== Threonylcarbamoyladenosine tRNA methylthiotransferase (cdkal1) in Danio rerio ==

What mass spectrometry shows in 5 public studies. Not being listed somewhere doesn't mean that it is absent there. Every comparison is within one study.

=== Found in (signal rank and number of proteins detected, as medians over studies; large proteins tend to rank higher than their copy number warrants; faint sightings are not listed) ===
- liver — rank 2600 of 5200 (1 study)
- embryo — rank 3200 of 5700 (2 studies, 2100 to 4200)
- PAC2 cells — rank 3500 of 6400 (1 study)
- larval trunk — rank 4600 of 6800 (1 study)

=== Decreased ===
- zebrafish PAC2 embryonic cell line cultured cells | day 14 (stationary phase) vs day 8 (exponential phase) | 2.2-fold (n=4)
- zebrafish PAC2 embryonic cell line cultured cells | day 28 (late stationary phase) vs day 4 (early exponential phase) | 2.4-fold (n=3)
- zebrafish PAC2 embryonic cell line cultured cells | day 18 (early stationary phase) vs day 7 (mid-exponential phase) | 2.6-fold (n=3)